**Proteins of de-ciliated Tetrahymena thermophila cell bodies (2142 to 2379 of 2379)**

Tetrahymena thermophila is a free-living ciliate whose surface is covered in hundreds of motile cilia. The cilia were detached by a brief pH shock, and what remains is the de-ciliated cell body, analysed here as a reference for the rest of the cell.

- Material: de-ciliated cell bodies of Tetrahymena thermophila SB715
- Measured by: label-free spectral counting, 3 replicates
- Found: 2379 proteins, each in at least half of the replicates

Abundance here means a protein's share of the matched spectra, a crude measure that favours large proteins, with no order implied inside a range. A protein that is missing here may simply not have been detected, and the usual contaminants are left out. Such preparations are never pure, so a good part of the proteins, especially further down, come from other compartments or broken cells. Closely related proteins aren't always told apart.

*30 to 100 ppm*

| id | protein |
| --- | --- |
| AAC1 |  |
| BBC57 |  |
| BNI2 |  |
| CDC5� |  |
| CETN1/2/3 |  |
| DIS31 |  |
| EFhand-9 |  |
| EIF1 |  |
| FTT1 |  |
| GPN3 |  |
| H2AX |  |
| IBD2 |  |
| IFT144 |  |
| KAP104 |  |
| LSM4 | LSM4 U6 snRNA-associated Sm-like protein LSm4 "mRNA splicing, via spliceosome |
| MCF3 |  |
| MRNC38 |  |
| MRNO21 |  |
| PRP3 |  |
| PYK2 |  |
| RAB5A |  |
| RAM1� |  |
| RPB3 |  |
| RPB7 |  |
| RPB81 |  |
| RPC1 |  |
| RPC19 |  |
| RPL12 |  |
| RPL27 |  |
| RPL35 |  |
| RPL9 |  |
| RPS25 |  |
| RRM50 |  |
| RRM56 |  |
| SHQ1 |  |
| SPEF1 |  |
| SSS1 |  |
| TTHERM_00006090 | Uncharacterized protein |
| TTHERM_00011190 | NUDIX hydrolase DNA repair |
| TTHERM_00013310 | DUF7932 domain-containing protein |
| TTHERM_00013790 | PSP family protein |
| TTHERM_000149259 | Biogenesis of lysosome-related organelles complex 1 subunit 7 |
| TTHERM_00016460 | Adenylate kinase family protein 'de novo' pyrimidine nucleobase biosynthetic process |
| TTHERM_00016490 | Synaptobrevin vesicle-mediated transport |
| TTHERM_000295088 | Kinase domain protein |
| TTHERM_00035290 | Uncharacterized protein |
| TTHERM_000382209 | EF hand protein |
| TTHERM_000420396 | Cation channel family protein |
| TTHERM_000427408 | Uncharacterized protein |
| TTHERM_00046340 | PX-SNX-like domain protein |
| TTHERM_00046720 | TBC domain protein |
| TTHERM_00047560 | THO complex subunit 2 mRNA export from nucleus |
| TTHERM_000494359 | UDP-glucose/GDP-mannose dehydrogenase family, NAD-binding domain protein |
| TTHERM_00052140 | Importin-beta amine-terminal domain protein |
| TTHERM_000523058 | EF hand protein |
| TTHERM_00058520 | NADPH-dependent diflavin oxidoreductase |
| TTHERM_00077780 | Dip2/Utp12 family protein |
| TTHERM_000825239 | Ubiquitin carboxyl-terminal hydrolase |
| TTHERM_000922941 | Anticodon-binding domain protein |
| TTHERM_001075589 | RNase H family protein |
| TTHERM_00114370 | Serine/threonine-protein phosphatase (EC 3.1.3.16) |
| TTHERM_00125610 | Tyrosine phosphatase |
| TTHERM_00128730 | Serine/Threonine kinase domain protein |
| TTHERM_00129660 | GRAM domain protein |
| TTHERM_00140990 | Uncharacterized protein |
| TTHERM_00155350 | Vacuolar protein-sorting-associated protein 36 |
| TTHERM_00180930 | Fibronectin-binding protein A, amine-terminal protein |
| TTHERM_00185190 | Uncharacterized protein |
| TTHERM_00190630 | Pre-RNA processing PIH1/Nop17 protein |
| TTHERM_00194250 | SNF7 family protein vacuolar transport |
| TTHERM_00218480 | Bystin |
| TTHERM_00218899 | Cytidine and deoxycytidylate deaminase zinc-binding region protein |
| TTHERM_00241670 | RING-type E3 ubiquitin transferase (EC 2.3.2.27) Notch signaling pathway |
| TTHERM_00247100 | Nin one-binding Zn-ribbon-like protein cleavage involved in rRNA processing |
| TTHERM_00283190 | Uncharacterized protein |
| TTHERM_00290720 | Zinc C2H2 type family protein, putative |
| TTHERM_00293400 | Uncharacterized protein |
| TTHERM_00294740 | Vps16, amine-terminal region protein" intracellular protein transport |
| TTHERM_00294820 | Uncharacterized protein |
| TTHERM_00295080 | Rieske iron-sulfur protein, ubiquinol-cytochrome C reductase iron-sulfur subunit |
| TTHERM_00295770 | Uncharacterized protein |
| TTHERM_00298320 | UvrD-like helicase ATP-binding domain-containing protein |
| TTHERM_00299570 | Pyridine nucleotide-disulfide oxidoreductase |
| TTHERM_00320230 | Lipase family protein lipid metabolic process |
| TTHERM_00347960 | Ubiquitin-conjugating enzyme |
| TTHERM_00382100 | Uncharacterized protein |
| TTHERM_00392650 | Uncharacterized protein |
| TTHERM_00404310 | Uncharacterized protein |
| TTHERM_00411710 | Dual specificity protein phosphatase, putative |
| TTHERM_00419759 | Ankyrin repeat protein |
| TTHERM_00419820 | Deubiquitinating enzyme A protein deubiquitination |
| TTHERM_00419910 | RRM domain-containing protein |
| TTHERM_00442960 | Transmembrane protein, putative |
| TTHERM_00446210 | Uncharacterized protein |
| TTHERM_00456990 | Calponin-like domain protein |
| TTHERM_00470690 | Uncharacterized protein |
| TTHERM_00474550 | Serine/Threonine kinase domain protein |
| TTHERM_00492510 | Uncharacterized protein |
| TTHERM_00499620 | START domain protein |
| TTHERM_00530470 | MON2-like protein protein transport |
| TTHERM_00545830 | MIR domain protein |
| TTHERM_00562810 | C2 domain protein |
| TTHERM_00564240 | Tyrosine phosphatase |
| TTHERM_00569330 | Peptidase M1 family aminopeptidase |
| TTHERM_00569490 | EF-hand protein |
| TTHERM_00577350 | ADP-ribosylation factor(Arf)/Arf-like (ARL) small GTPase family protein |
| TTHERM_00581650 | Uncharacterized protein |
| TTHERM_00582280 | E3 ubiquitin-protein ligase (EC 2.3.2.27) ubiquitin-dependent protein catabolic process via the N-end rule pathway |
| TTHERM_00584860 | Zinc finger C-x8-C-x5-C-x3-H type protein |
| TTHERM_00590020 | DUF4206 domain-containing protein |
| TTHERM_00616590 | Exportin-T |
| TTHERM_00620980 | Zinc finger transcription factor sma protein, putative |
| TTHERM_00621360 | Serine/threonine-protein phosphatase 2A regulatory subunit B subunit gamma regulation of dephosphorylation |
| TTHERM_00627200 | Kelch motif protein |
| TTHERM_00637500 | Armadillo-type fold |
| TTHERM_00647250 | Merozoite surface protein, putative |
| TTHERM_00649470 | AN1-like zinc finger protein |
| TTHERM_00683050 | Kinase domain protein, putative |
| TTHERM_00683370 | EF hand protein, putative |
| TTHERM_00693070 | Uncharacterized protein |
| TTHERM_00704010 | 2-oxoisovalerate dehydrogenase subunit beta |
| TTHERM_00752080 | Uncharacterized protein |
| TTHERM_00825590 | NAD/FAD-dependent oxidoreductase |
| TTHERM_00827050 | Uncharacterized protein |
| TTHERM_00836650 | 50S ribosome-binding GTPase |
| TTHERM_00842650 | FAD/FMN-binding family oxidoreductase |
| TTHERM_00853100 | UbiE/COQ5 methyltransferase methylation |
| TTHERM_00865280 | Serine/Threonine kinase domain protein |
| TTHERM_00894420 | Uncharacterized protein |
| TTHERM_00941410 | WD domain, G-beta repeat protein |
| TTHERM_00957550 | FYVE zinc finger protein |
| TTHERM_00962000 | Aldo/keto reductase family oxidoreductase potassium ion transport |
| TTHERM_01020820 | cAMP-dependent kinase catalytic subunit |
| TTHERM_01026260 | SIT4 phosphatase-associated family protein regulation of phosphoprotein phosphatase activity |
| TTHERM_01057750 | Uncharacterized protein |
| TTHERM_01075610 | Tetratricopeptide repeat protein |
| TTHERM_01079320 | mRNA processing protein, putative" mitochondrial RNA metabolic process |
| TTHERM_01082910 | Sec7 domain protein regulation of ARF protein signal transduction |
| TTHERM_01085690 | PX domain protein intracellular protein transport |
| TTHERM_01119480 | Uncharacterized protein |
| TTHERM_01123870 | Tetratricopeptide repeat protein |
| TTHERM_01126420 | Glutamate synthase, putative" glutamate biosynthetic process |
| TTHERM_01151590 | Tim44 domain-containing protein |
| TTHERM_01169500 | HCaRG protein |
| TTHERM_01205260 | Vacuolar protein sorting-associated protein 11 homolog intracellular protein transport |
| TTHERM_01243490 | Uncharacterized protein |
| TTHERM_01289100 | tRNA-dihydrouridine synthase |
| TTHERM_01298470 | Serine/Threonine kinase domain protein |
| TTHERM_01345780 | Serine/Threonine kinase domain protein |
| TTHERM_01380980 | MAC/perforin domain protein |
| TTHERM_01403800 | SNARE domain protein vesicle-mediated transport |
| TTN4 |  |
| UBA15 |  |
| USPfamily-18 |  |
| VDAC4 |  |

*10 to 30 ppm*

| id | description |
| --- | --- |
| AK1-3 |  |
| AXE1 |  |
| BRE1 |  |
| C9orf41 |  |
| CAPN-2 |  |
| DRH21 |  |
| EFhand-6 |  |
| ETHE1 |  |
| FAA2� |  |
| GRL9 |  |
| HSP62 |  |
| IFT22 |  |
| KTI12 |  |
| PACRG-1 |  |
| PELO1 |  |
| RFC3 |  |
| RPL2 |  |
| RPL3 |  |
| RPL35A |  |
| RPL7-2 |  |
| RPS24 |  |
| RPS31 |  |
| RRM64 |  |
| RRP412 |  |
| RSPH4A/6A-1 |  |
| SAP1 |  |
| TKU71 |  |
| TMpeptidaseA1 |  |
| TTC8 |  |
| TTHERM_000077749 | Vacuolar protein sorting-associated protein vesicle-mediated transport |
| TTHERM_000137809 | Uncharacterized protein |
| TTHERM_00035460 | 2OG-Fe(II) oxygenase family protein DNA repair |
| TTHERM_00046250 | Uncharacterized protein |
| TTHERM_00046840 | Transmembrane protein, putative |
| TTHERM_000647329 | Histone deacetylase (EC 3.5.1.98) |
| TTHERM_00069470 | Transmembrane protein, putative" vesicle-mediated transport |
| TTHERM_00077380 | Uncharacterized protein |
| TTHERM_000803700 | Uncharacterized protein |
| TTHERM_00091570 | HCaRG protein |
| TTHERM_00122050 | FAD-binding containing protein |
| TTHERM_00138280 | Alix V-shaped domain binding to HIV protein |
| TTHERM_00146220 | Uncharacterized protein |
| TTHERM_00160720 | AAA family ATPase protein targeting to peroxisome |
| TTHERM_00190840 | Uncharacterized protein |
| TTHERM_00220760 | Peptidoglycan-binding domain protein |
| TTHERM_00242260 | Acyl-coenzyme A oxidase fatty acid beta-oxidation |
| TTHERM_00242430 | Transmembrane protein |
| TTHERM_00284130 | Choline/ethanolamine kinase |
| TTHERM_00295510 | von willebrand factor type A domain protein |
| TTHERM_00298280 | von willebrand factor type A domain protein |
| TTHERM_00311940 | Ubiquitin-activating enzyme E1, putative" protein ubiquitination |
| TTHERM_00316400 | TRAF-type zinc finger protein |
| TTHERM_00348290 | Kinesin motor catalytic domain protein microtubule-based movement |
| TTHERM_00384950 | C2H2 type zinc-finger protein |
| TTHERM_00404260 | B-box zinc finger protein |
| TTHERM_00411920 | SET domain protein |
| TTHERM_00419930 | Kelch motif protein |
| TTHERM_00449460 | Calcium-binding-like protein |
| TTHERM_00470790 | Uncharacterized protein |
| TTHERM_00474900 | PUM-HD domain-containing protein |
| TTHERM_00529750 | Kinesin motor catalytic domain protein microtubule-based movement |
| TTHERM_00535700 | FHA domain protein |
| TTHERM_00535820 | Amine-terminal acetyltransferase |
| TTHERM_00550810 | Uncharacterized protein |
| TTHERM_00569100 | Thioredoxin |
| TTHERM_00578830 | Tryparedoxin protein, putative |
| TTHERM_00686180 | Scavenger mRNA decapping enzyme carboxy-term-binding protein |
| TTHERM_00703560 | FAD-binding monooxygenase |
| TTHERM_00716050 | Coproporphyrinogen oxidase (EC 1.3.3.3) protoporphyrinogen IX biosynthetic process |
| TTHERM_00723190 | Serine/Threonine kinase domain protein |
| TTHERM_00780470 | DUF727 domain-containing protein |
| TTHERM_00837880 | Tyrosine phosphatase |
| TTHERM_00854230 | Phospholipase carboxylesterase family protein |
| TTHERM_00977740 | Uncharacterized protein |
| TTHERM_01005320 | 60S acidic ribosomal protein translational elongation |
| TTHERM_01031160 | Protein phosphatase 2A regulatory B subunit, B56 family protein" signal transduction |
| TTHERM_01044640 | Ubiquitinyl hydrolase 1 (EC 3.4.19.12) |
| TTHERM_01092380 | MSP (Major sperm protein) domain protein |
| TTHERM_01251240 | Serine/Threonine kinase domain protein |
| TTHERM_01276410 | Thymidylate kinase |
| TTHERM_01289080 | Small nuclear ribonucleoprotein Sm D1 (snRNP core protein D1) spliceosomal snRNP assembly |
| TTHERM_01358390 | Tetratricopeptide repeat protein |
| YPT31� |  |